# CHLRE_09g407900v5 S-adenosylmethionine-dependent methyltransferase domain-containing protein in Chlamydomonas reinhardtii

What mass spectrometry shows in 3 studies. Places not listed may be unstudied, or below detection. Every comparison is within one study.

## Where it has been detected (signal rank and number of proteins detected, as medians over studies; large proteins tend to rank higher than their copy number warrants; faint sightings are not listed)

- cultured cells	no. 3900 of 11000 (1 study)

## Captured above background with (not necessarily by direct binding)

- HA-tagged uL5 pull-down (chloramphenicol) vs untagged control pull-down — anti-HA pull-downs from Chlamydomonas reinhardtii cells — 8.1× (n=3)
- HA-tagged uS3 pull-down (chloramphenicol) vs wild-type untagged control pull-down — anti-HA pull-downs from Chlamydomonas reinhardtii cells — quantified only in uS3 chloramphenicol (n=3)
- uL5c-HA pull-down vs untagged control, both at 25 °C — anti-HA pull-downs of plastid ribosomes (uL5c-HA) from Chlamydomonas reinhardtii CC-1690 cells vs anti-HA pull-downs from Chlamydomonas reinhardtii CC-1690 cells without HA-tagged protein — quantified only in L5-HA 25C (n=3)
- uL5c-HA pull-down vs untagged control, both after 15 min at 40 °C — anti-HA pull-downs of plastid ribosomes (uL5c-HA) from Chlamydomonas reinhardtii CC-1690 cells vs anti-HA pull-downs from Chlamydomonas reinhardtii CC-1690 cells without HA-tagged protein — quantified only in L5-HA 15 min heat (n=3)
- uL5c-HA pull-down vs untagged control, both after 180 min at 40 °C — anti-HA pull-downs of plastid ribosomes (uL5c-HA) from Chlamydomonas reinhardtii CC-1690 cells vs anti-HA pull-downs from Chlamydomonas reinhardtii CC-1690 cells without HA-tagged protein — quantified only in L5-HA 180 min heat (n=3)